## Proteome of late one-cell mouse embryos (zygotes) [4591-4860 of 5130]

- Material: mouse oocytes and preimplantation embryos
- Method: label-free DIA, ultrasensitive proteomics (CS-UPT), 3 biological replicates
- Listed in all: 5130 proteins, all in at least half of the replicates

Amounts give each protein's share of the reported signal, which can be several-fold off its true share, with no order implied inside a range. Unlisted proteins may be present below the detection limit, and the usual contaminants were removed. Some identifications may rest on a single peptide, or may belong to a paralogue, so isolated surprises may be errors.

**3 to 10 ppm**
- Aamdc
- Abhd17b
- Abi2
- Actn2
- Agap1
- Amot
- Apbb1
- Apc
- Aph1c
- Arfgef3
- Arrb2
- Asap2
- Asf1a
- Atg101
- Atg4b
- Atp11b
- Atp8a2
- B9d1
- Bag4
- Banp
- Basp1
- Bcas1
- Bcas2
- Bcas3
- Bccip
- Bckdk
- Bola3
- Brdt
- Brwd1
- Brwd3
- Cadm1
- Camk4
- Cbx3
- Ccdc127
- Ccdc14
- Ccdc61
- Cd81
- Cdh17
- Cdk12
- Cdk9
- Cdkal1
- Cep72
- Clasp1
- Cmc4
- Cnot8
- Col6a4
- Cops9
- Coq8b
- Ctc1
- Dag1
- Dbndd1
- Dcp2
- Ddx51
- Dffa
- Dmac1
- Dnaaf9
- Dph2
- Dpysl2
- Dynlt1
- Eapp
- Eif1ad
- Elapor2
- Eloa
- Elovl5
- Emc4
- Endod1
- Epb41l1
- Eppk1
- Eral1
- Exoc3
- Exosc7
- Faap100
- Fabp7
- Fam199x
- Fbxo11
- Fbxo33
- Fmn2
- Fn1
- Foxo1
- Furin
- Gamt
- Ghdc
- Gkap1
- Glg1
- Gli3
- Glmp
- Gnptg
- Gorasp1
- Gpatch8
- Gpr107
- Gpr89
- Gprc5c
- Gpt2
- Gtf2f1
- Gtsf1
- Hal
- Hif1a
- Hook2
- Hs3st1
- Hspa12a
- Hycc2
- Hypk
- Iba57
- Igf1r
- Imp4
- Inpp5d
- Itgb3
- Itm2b
- Izumo1r
- Jarid2
- Jtb
- Kansl2
- Kcnq1
- Kdm2a
- Kdm6b
- Kiaa0513
- Kif1b
- Klc3
- Kyat1
- Ldlrap1
- Lrba
- Lrp6
- Lrrn4
- Mansc1
- Mcoln1
- Mcur1
- Mettl13
- Mettl9
- Mga
- Mmp15
- Mocs2
- Morf4l1
- Mov10
- Mrpl44
- Mrps12
- Mrps15
- Mrps17
- Mrps2
- Mrps21
- Mrps23
- Mrps9
- Msh3
- Msl3
- Mtif2
- Mttp
- Mvb12a
- Myadm
- Mzt2
- Nat9
- Ndufaf8
- Nedd4
- Nedd4l
- Nelfe
- Npl
- Nt5c3a
- Nudt16
- Nudt17
- Orc3
- Orc4
- P06330 Ig heavy chain V region AC38 205.12
- Paxip1
- Pcbp3
- Pdcd4
- Pdcl
- Pdxk
- Pef1
- Pex19
- Pga5
- Pgap1
- Pias1/Pias2
- Pkn1
- Pkn2
- Plcg2
- Plek
- Plod3
- Pltp
- Polr1b
- Ppp4r3b
- Prkci
- Prr14
- Ptprf
- Pwp2
- Pxk
- Pxmp2
- Q922M7 Ashwin
- R3hdm2
- Rab11fip4
- Rab13
- Raet1e
- Rai14
- Rbfox2
- Rcor1
- Rdh13
- Rgs3
- Ric8a
- Rmc1
- Rmnd5a
- Rnaseh2b
- Rnf11
- rp9
- Rpgrip1l
- Rph3a
- Rpl22l1
- Rrp15
- Rtn1
- Rybp
- Sec24a
- Selenok
- Selenot
- Sepsecs
- Serinc1
- Serpine2
- Sh3d19
- Sirt6
- Skp2
- Slc18a2
- Slc25a32
- Slc26a9
- Slc31a1
- Slc35a3
- Slmap
- Slu7
- Smad5
- Smarcal1
- Spint1
- Ss18
- Stag2
- Ston2
- Sumf1
- Susd3
- Syne2
- Taco1
- Taok2
- Tent4b
- Tgif2
- Thoc1
- Timm17b
- Timm29
- Tle3
- Tmem87a
- Tomm22
- Tox4
- Trabd
- Tsc2
- Tspan7
- Tsr1
- Tti1
- Ttll4
- Tubgcp3
- Txnl4a
- Tysnd1
- Ubqln2
- Ubr1
- Ubtf
- Ung
- Uri1
- Vwa2
- Wdr46
- Wdr7
- Wdr73
- Wnt6
- Wsb1
- Zc3h8
- Zfand2a
- Zfp91
- Zfr
- Zfyve26
- Zhx3
- Znf385a
- Znf746